ATPase expression protein 2, mitochondrial (AEP2), Saccharomyces cerevisiae

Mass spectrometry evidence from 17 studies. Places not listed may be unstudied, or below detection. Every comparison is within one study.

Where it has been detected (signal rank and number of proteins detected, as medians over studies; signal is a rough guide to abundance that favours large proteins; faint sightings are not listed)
- cultured cells | rank 2400 of 4200 (9 studies, middle half 2100 to 2400)

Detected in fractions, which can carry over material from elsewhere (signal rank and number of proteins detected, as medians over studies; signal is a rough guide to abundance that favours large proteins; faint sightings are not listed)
- cultured cells, mitochondria | rank 520 of 2000 (2 studies, 250 to 790)

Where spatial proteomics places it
- mitochondrion | yeast cells

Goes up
- Saccharomyces cerevisiae cells; ethanol vs glucose as carbon source, wild type: 2.7-fold (n=4)
- whole cells of Saccharomyces cerevisiae strain BY4741; oleate vs glucose as carbon source: 2-fold (n=4)

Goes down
- Saccharomyces cerevisiae chemostat cultures at dilution rate 0.2 per hour; nitrogen limitation (C/N 50) vs carbon limitation: 1.6-fold (n=2)
- Saccharomyces cerevisiae chemostat cultures at dilution rate 0.2 per hour; nitrogen limitation (C/N 115) vs carbon limitation: 2-fold (n=2)
- haploid Saccharomyces cerevisiae cells grown in SCD medium; prior heat shock vs no heat shock, 1 h glucose starvation: 1.9-fold (n=4)
- mitochondria isolated from Saccharomyces cerevisiae YPH499 cells; 37 °C vs 23 °C in wild type: 1.5-fold (n=4)

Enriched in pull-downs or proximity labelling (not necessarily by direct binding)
- anti-FLAG pull-downs from Saccharomyces cerevisiae cells; FLAG-tagged Jlp2 pull-down vs HA-tagged Jlp2 control: 24-fold (n=4)
- anti-FLAG pull-downs from lysed mitochondria of Saccharomyces cerevisiae; Phb2-FLAG pull-down vs untagged wild-type control, LDS elution: 3.6-fold (n=3)